## Lysine GlyGly remnant sites on lipid droplets from ISG15-knockdown versus control human THP-1 macrophages infected with Mycobacterium tuberculosis

Human THP-1 macrophages were loaded with oleic acid, infected with Mycobacterium tuberculosis, and their lipid droplets were isolated on a sucrose gradient. Peptides carrying a diglycine remnant on lysine were then captured with an antibody. ISG15 is an interferon-induced ubiquitin-like protein, and both ISG15 and ubiquitin leave this remnant after trypsin digestion. Comparing cells with a constitutive ISG15 knockdown against control cells helps separate ISG15 conjugation sites from ubiquitin sites.

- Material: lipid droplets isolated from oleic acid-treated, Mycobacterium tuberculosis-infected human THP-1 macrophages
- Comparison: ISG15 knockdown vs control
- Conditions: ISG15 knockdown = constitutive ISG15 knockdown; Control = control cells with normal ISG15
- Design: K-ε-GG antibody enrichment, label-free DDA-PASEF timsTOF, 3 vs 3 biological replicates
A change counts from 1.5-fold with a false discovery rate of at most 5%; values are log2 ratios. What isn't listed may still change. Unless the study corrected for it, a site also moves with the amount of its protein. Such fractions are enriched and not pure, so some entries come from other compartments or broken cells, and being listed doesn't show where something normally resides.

Of 861 GlyGly(K) remnant of ubiquitin and ISG15 conjugation sites tested, 74 were higher and 233 lower in “ISG15 knockdown” than in “Control”.

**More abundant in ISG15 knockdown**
gene	residue	accession	log2 fold change	replicates agreeing	q
TPD52L2	K70	O43399	+3.0	3/3	0.001
SCCPDH	K220	Q8NBX0	+2.7	3/3	0.003
TMT1B	K241	Q6UX53	+2.4	3/3	0.004
ACSL3	K679	O95573	+2.0	3/3	0.01
UBB	K6	P0CG47	+1.9	3/3	0.001
UBB	K33	P0CG47	+1.9	3/3	0.002
TMT1A	K219	Q9H8H3	+1.8	3/3	0.009
PLIN3	K122	O60664	+1.7	3/3	0.006
SCCPDH	K407	Q8NBX0	+1.7	3/3	0.01
ARFGAP1	K74	Q8N6T3	+1.5	3/3	0.009
TMT1B	K155	Q6UX53	+1.5	3/3	0.007
RNF213	K2447	Q63HN8	+1.5	3/3	0.002
PLIN3	K65	O60664	+1.4	3/3	0.01
GBP4	K634	Q96PP9	+1.4	3/3	0.007
NEDD8	K6	Q15843	+1.3	3/3	0.02
ACSL3	K96	O95573	+1.3	3/3	0.04
AUP1	K143	Q9Y679	+1.3	3/3	0.02
FAF2	K167	Q96CS3	+1.2	3/3	0.01
RNF213	K1079	Q63HN8	+1.2	3/3	0.01
AUP1	K250	Q9Y679	+1.2	3/3	0.02
RSAD2	K48	Q8WXG1	+1.2	3/3	0.03
SDCBP	K185	O00560	+1.1	3/3	0.01
LMNB1	K389	P20700	+1.1	3/3	0.02
INSR	K1047	P06213	+1.1	3/3	0.02
PLIN3	K164	O60664	+1.1	3/3	0.02
FAF2	K367	Q96CS3	+1.1	3/3	0.02
VPS13C	K2427	Q709C8	+1.1	3/3	0.04
ATP2B4	K561	P23634	+1.1	3/3	0.01
LRRC8C	K239	Q8TDW0	+1.1	3/3	0.03
SUSD3	K204	Q96L08	+1.1	3/3	0.009
GBP4	K601	Q96PP9	+1.1	3/3	0.02
GIMAP2	K226	Q9UG22	+1.1	3/3	0.04
HSD17B11	K105	Q8NBQ5	+1.1	3/3	0.03
PLIN2	K204	Q99541	+1.1	3/3	0.009
PLAAT2	K91	Q9NWW9	+1.1	3/3	0.01
ANKFY1	K851	Q9P2R3	+1.0	3/3	0.02
PSMA4	K231	P25789	+1.0	3/3	0.02
UBB	K82	P0CG47	+1.0	3/3	0.02
ITM2C	K14	Q9NQX7	+1.0	3/3	0.009
SQSTM1	K13	Q13501	+1.0	3/3	0.02
ACSL4	K401	O60488	+1.0	3/3	0.02
SLC16A3	K431	O15427	+1.0	3/3	0.02
TNIP1	K371	Q15025	+0.9	3/3	0.02
LAMP1	K337	P11279	+0.9	3/3	0.02
ITM2B	K3	Q9Y287	+0.9	3/3	0.01
CYB5R3	K164	P00387	+0.9	3/3	0.04
PLIN3	K289	O60664	+0.9	3/3	0.02
PTTG1IP	K169	P53801	+0.9	3/3	0.03
CD63	K162	P08962	+0.9	3/3	0.04
ITGB5	K756	P18084	+0.9	3/3	0.04
NDUFA8	K106	P51970	+0.8	3/3	0.04
TXNIP	K26	Q9H3M7	+0.8	3/3	0.02
PLIN2	K265	Q99541	+0.8	3/3	0.04
CAPZB	K235	P47756	+0.8	3/3	0.04
JAK1	K249	P23458	+0.8	3/3	0.03
TUBA1C	K401	Q9BQE3	+0.8	3/3	0.03
OAS2	K378	P29728	+0.7	3/3	0.02
TRAF2	K481	Q12933	+0.7	3/3	0.04
RHOA	K135	P61586	+0.6	3/3	0.04

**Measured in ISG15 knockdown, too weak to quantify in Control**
gene name	site	protein id	replicates detected
TPD52	K100	P55327	3/3
PLIN3	K116	O60664	3/3
TPD52L2	K127	O43399	3/3
TMT1B	K105	Q6UX53	3/3
AUP1	K269	Q9Y679	3/3
PARP14	K459	Q460N5	3/3
ACSL3	K706	O95573	3/3
LAIR1	K273	Q6GTX8	3/3
TPD52L2	K165	O43399	3/3
HSD17B7	K321	P56937	3/3
GABARAP	K13	O95166	3/3
TMT1A	K109	Q9H8H3	3/3
CCR7	K342	P32248	3/3
EPHX4	K117	Q8IUS5	3/3
PPT1	K104	P50897	3/3

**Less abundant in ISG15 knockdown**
gene	site	protein id	log2 fold change	replicates agreeing	q
OSBPL8	K122	Q9BZF1	-4.1	3/3	7e-05
HMOX1	K39	P09601	-3.7	3/3	0.0002
UPF1	K926	Q92900	-3.6	2/2	0.0003
TUT7	K11	Q5VYS8	-3.5	2/2	0.0003
VIM	K120	P08670	-3.2	3/3	0.0003
GPD2	K5	P43304	-3.0	2/2	0.0003
SAMD4B	K529	Q5PRF9	-3.0	2/2	0.0003
LRRC59	K71	Q96AG4	-2.8	2/2	0.0004
RPL13A	K134	P40429	-2.7	3/3	0.0003
VIM	K104	P08670	-2.7	2/2	0.0008
HSPA8	K71	P11142	-2.6	3/3	0.0003
OAS1	K57	P00973	-2.5	3/3	0.0003
NACA	K2005	E9PAV3	-2.5	2/2	0.0008
ARHGEF2	K255	Q92974	-2.5	2/2	0.0003
PCBP2	K309	Q15366	-2.4	3/3	0.0003
GBP4	K247	Q96PP9	-2.3	2/2	0.002
MX2	K345	P20592	-2.3	3/3	0.0003
IFIH1	K726	Q9BYX4	-2.2	2/2	0.002
GNPAT	K312	O15228	-2.2	2/2	0.0005
CNP	K275	P09543	-2.1	2/2	0.003
SOD2	K122	P04179	-2.1	2/2	0.009
MX2	K320	P20592	-2.1	2/2	0.002
MX1	K273	P20591	-2.1	3/3	0.0003
OAS1	K66	P00973	-2.1	3/3	0.0003
VIM	K313	P08670	-2.0	3/3	0.0003
HSPA9	K121	P38646	-2.0	3/3	0.002
HADHA	K60	P40939	-2.0	3/3	0.0005
EIF3A	K351	Q14152	-2.0	2/2	0.002
ATP5F1B	K124	P06576	-2.0	3/3	0.0007
TDO2	K110	P48775	-1.9	3/3	0.0003
PICALM	K147	Q13492	-1.9	3/3	0.0004
MX2	K344	P20592	-1.9	3/3	0.0003
CCT2	K119	P78371	-1.9	3/3	0.0007
OAS3	K458	Q9Y6K5	-1.9	3/3	0.001
TENT5A	K184	Q96IP4	-1.8	2/2	0.002
MTHFD2	K194	P13995	-1.8	2/2	0.01
MX1	K459	P20591	-1.8	3/3	0.0008
SOD2	K130	P04179	-1.8	2/2	0.004
GLUL	K11	P15104	-1.8	2/2	0.005
ATP5PB	K162	P24539	-1.8	3/3	0.0003
SNX2	K181	O60749	-1.8	2/2	0.002
ACOX1	K72	Q15067	-1.7	3/3	0.0005
VCP	K60	P55072	-1.7	2/2	0.002
CYFIP1	K751	Q7L576	-1.7	2/2	0.002
EEF1A1	K41	P68104	-1.7	3/3	0.001
EIF2AK2	K310	P19525	-1.7	2/2	0.003
ATP5F1B	K198	P06576	-1.7	3/3	0.002
SDCBP	K179	O00560	-1.7	3/3	0.002
HSPA8	K159	P11142	-1.7	2/2	0.002
HSPA8	K56	P11142	-1.6	2/2	0.005
HSP90AB1	K354	P08238	-1.6	2/2	0.007
CNP	K276	P09543	-1.6	2/2	0.007
SQOR	K173	Q9Y6N5	-1.6	3/3	0.002
ACOX1	K66	Q15067	-1.6	3/3	0.001
HSP90AB1	K438	P08238	-1.6	2/2	0.01
LGALS8	K98	O00214	-1.6	3/3	0.002
RAB1A	K191	P62820	-1.6	3/3	0.002
HSPD1	K82	P10809	-1.5	3/3	0.004
ATP5F1A	K427	P25705	-1.5	3/3	0.001
ALDOA	K42	P04075	-1.5	3/3	0.007
PKM	K62	P14618	-1.5	2/2	0.005
HADHA	K359	P40939	-1.5	2/2	0.005
COPB2	K64	P35606	-1.5	3/3	0.0008
GBP1	K51	P32455	-1.5	3/3	0.001
ATP5F1A	K167	P25705	-1.5	3/3	0.002
PRKCD	K222	Q05655	-1.4	3/3	0.002
SRGAP2	K6	O75044	-1.4	2/2	0.005
IFI44	K371	Q8TCB0	-1.4	2/2	0.02
HSP90AA1	K443	P07900	-1.4	3/3	0.02
DTX3L	K503	Q8TDB6	-1.4	2/2	0.01
HADHB	K332	P55084	-1.4	3/3	0.004
CNP	K73	P09543	-1.4	3/3	0.003
HADHA	K411	P40939	-1.4	2/2	0.005
ATP5F1A	K261	P25705	-1.3	3/3	0.003
LACTB	K380	P83111	-1.3	2/2	0.005
HERC5	K385	Q9UII4	-1.3	3/3	0.008
ACSL4	K354	O60488	-1.3	3/3	0.003
CLTC	K83	Q00610	-1.3	3/3	0.004
IFIT2	K167	P09913	-1.3	3/3	0.02
RPS3	K7	P23396	-1.3	3/3	0.004
STK10	K184	O94804	-1.3	2/2	0.005
AP2M1	K224	Q96CW1	-1.3	2/2	0.008
RAB14	K59	P61106	-1.3	2/2	0.006
ME2	K224	P23368	-1.3	3/3	0.01
HSP90AB1	K435	P08238	-1.3	3/3	0.01
ALAS1	K220	P13196	-1.3	2/2	0.02
EHD4	K35	Q9H223	-1.3	2/2	0.01
HSPD1	K130	P10809	-1.3	3/3	0.01
PFKL	K8	P17858	-1.3	3/3	0.005
ADAR	K495	P55265	-1.3	2/2	0.009
HSP90AB1	K107	P08238	-1.2	2/2	0.02
DOCK2	K151	Q92608	-1.2	3/3	0.004
ATP5F1A	K230	P25705	-1.2	3/3	0.02
STK10	K181	O94804	-1.2	2/2	0.01
GSTK1	K62	Q9Y2Q3	-1.2	3/3	0.007
LYN	K248	P07948	-1.2	3/3	0.008
MYH9	K760	P35579	-1.2	3/3	0.01
MX1	K279	P20591	-1.2	3/3	0.005
DTX3L	K259	Q8TDB6	-1.2	2/2	0.02
RPS24	K83	P62847	-1.2	2/2	0.02
APOL6	K231	Q9BWW8	-1.2	3/3	0.009
RIGI	K858	O95786	-1.1	3/3	0.005
TRANK1	K1804	O15050	-1.1	3/3	0.005
MX1	K110	P20591	-1.1	3/3	0.01
MYO1E	K694	Q12965	-1.1	2/2	0.04
HSP90AB1	K607	P08238	-1.1	3/3	0.007
GNAI2	K51	P04899	-1.1	3/3	0.02
HADHA	K334	P40939	-1.1	2/2	0.02
GBP1	K246	P32455	-1.0	3/3	0.006
PTBP1	K554	P26599	-1.0	3/3	0.009
VIM	K168	P08670	-1.0	3/3	0.02
MX1	K199	P20591	-1.0	2/2	0.03
IFI44L	K248	Q53G44	-1.0	2/2	0.01
SLC25A5	K105	P05141	-1.0	2/2	0.04
HSPA8	K126	P11142	-1.0	2/2	0.04
IFIT1	K392	P09914	-1.0	3/3	0.009
SGK1	K152	O00141	-1.0	2/2	0.01
ATP5F1A	K305	P25705	-1.0	2/2	0.04
IFIT2	K255	P09913	-1.0	3/3	0.03
GSN	K193	P06396	-1.0	3/3	0.03
CYB5R3	K154	P00387	-1.0	3/3	0.01
VCP	K288	P55072	-1.0	2/2	0.03
TDO2	K228	P48775	-1.0	2/2	0.03
PRKCD	K357	Q05655	-0.9	2/2	0.02
DOCK2	K1054	Q92608	-0.9	2/2	0.02
WARS1	K253	P23381	-0.9	3/3	0.02
HSPD1	K125	P10809	-0.9	2/2	0.02
HSPD1	K133	P10809	-0.9	3/3	0.01
ANXA2	K115	P07355	-0.9	3/3	0.01
RPL27A	K125	P46776	-0.9	2/2	0.03
CNP	K87	P09543	-0.9	3/3	0.04
APOL6	K179	Q9BWW8	-0.9	2/2	0.03
IFIT2	K158	P09913	-0.9	3/3	0.04
ALDOA	K108	P04075	-0.8	3/3	0.02
OAS2	K91	P29728	-0.8	3/3	0.02
CAP1	K63	Q01518	-0.8	3/3	0.01
SLAMF7	K262	Q9NQ25	-0.8	3/3	0.02
RPL9	K28	P32969	-0.8	3/3	0.02
CAP1	K287	Q01518	-0.8	3/3	0.04
OAS3	K807	Q9Y6K5	-0.7	3/3	0.02
IGF2R	K2352	P11717	-0.7	3/3	0.03
SACM1L	K101	Q9NTJ5	-0.7	3/3	0.03

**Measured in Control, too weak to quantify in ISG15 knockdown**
symbol	residue	accession	replicates detected
MX2	K295	P20592	3/3
HSPA1A	K71	P0DMV8	3/3
EIF4G1	K1071	Q04637	3/3
DDX5	K80	P17844	3/3
OSBPL8	K49	Q9BZF1	3/3
MAPRE1	K148	Q15691	3/3
MGST3	K111	O14880	3/3
MTDH	K504	Q86UE4	3/3
BLZF1	K218	Q9H2G9	3/3
UBAP2L	K864	Q14157	3/3
PNPT1	K89	Q8TCS8	3/3
UBAP2L	K420	Q14157	3/3
RB1	K640	P06400	3/3
MYH9	K403	P35579	3/3
MAGED2	K422	Q9UNF1	3/3
OSBPL8	K94	Q9BZF1	3/3
PI4K2B	K137	Q8TCG2	3/3
ATP6V1B2	K214	P21281	3/3
FMNL1	K706	O95466	3/3
LARP4B	K647	Q92615	3/3
LCP1	K444	P13796	3/3
SRP54	K398	P61011	3/3
OAS3	K1033	Q9Y6K5	3/3
NLRP3	K86	Q96P20	3/3
EIF3D	K35	O15371	3/3
PFKL	K16	P17858	3/3
GLUD1	K147	P00367	3/3
NOP16	K151	Q9Y3C1	3/3
GBP4	K66	Q96PP9	3/3
HERC5	K397	Q9UII4	3/3
DDX5	K437	P17844	3/3
ARMCX3	K201	Q9UH62	3/3
PKM	K66	P14618	3/3
ALDOA	K140	P04075	3/3
DDX5	K197	P17844	3/3
ELAVL1	K320	Q15717	3/3
TMF1	K83	P82094	3/3
USP30	K310	Q70CQ3	3/3
AIFM2	K63	Q9BRQ8	3/3
SRP54	K120	P61011	3/3
COPG1	K313	Q9Y678	3/3
RPS4X	K71	P62701	3/3
MYO1E	K729	Q12965	3/3
RRBP1	K720	Q9P2E9	3/3
MTDH	K292	Q86UE4	3/3
ZNF736	K97	B4DX44	3/3
NLRP3	K166	Q96P20	3/3
MX1	K435	P20591	3/3
AGPS	K108	O00116	3/3
NSF	K198	P46459	3/3
LRRC59	K73	Q96AG4	3/3
PRRC2A	K641	P48634	3/3
BLZF1	K53	Q9H2G9	3/3
HMOX1	K149	P09601	3/3
HSPD1	K87	P10809	3/3
PNPLA6	K609	Q8IY17	3/3
WAS	K144	P42768	3/3
IMMT	K102	Q16891	3/3
NCOA4	K42	Q13772	3/3
EEF2	K275	P13639	3/3
STAT1	K544	P42224	3/3
ACSL3	K363	O95573	3/3
RIGI	K172	O95786	3/3
UQCRC2	K98	P22695	3/3
MTSS1	K92	O43312	3/3
ENO1	K60	P06733	3/3
NIBAN2	K62	Q96TA1	3/3
MYH9	K8	P35579	3/3
PARP9	K75	Q8IXQ6	3/3
CRAT	K195	P43155	3/3
BIN3	K57	Q9NQY0	3/3
CPT1A	K292	P50416	3/3
ITPR1	K130	Q14643	3/3
HSPA9	K106	P38646	3/3
TOMM70	K300	O94826	3/3
RICTOR	K1334	Q6R327	3/3
PUM1	K794	Q14671	3/3
FMNL1	K724	O95466	3/3
ZNF281	K539	Q9Y2X9	3/3
DTX3L	K17	Q8TDB6	3/3
PPIF	K86	P30405	3/3
TUT7	K117	Q5VYS8	3/3
SPTLC2	K391	O15270	3/3
PDHA1	K83	P08559	3/3
FAR1	K379	Q8WVX9	3/3
MYH9	K1918	P35579	3/3
TENT5A	K190	Q96IP4	3/3
POLRMT	K380	O00411	3/3
ADSS2	K173	P30520	3/3
DDX3X	K50	O00571	3/3
KLHL6	K139	Q8WZ60	3/3

Sites that drop with the knockdown include several interferon-induced proteins long known as ISGylation substrates, such as MX1, MX2, OAS1, IFIH1 and GBP1, along with vimentin and HMOX1. Sites that rise sit mostly on lipid droplet proteins such as PLIN3, ACSL3, AUP1 and TPD52L2, and on ubiquitin K6 and K33, which may reflect more ubiquitination when ISG15 is scarce. The remnant cannot tell ISG15 from ubiquitin or NEDD8 at any single site, and lipid droplet preparations carry mitochondrial and ER material, so lower mitochondrial sites could partly reflect preparation purity.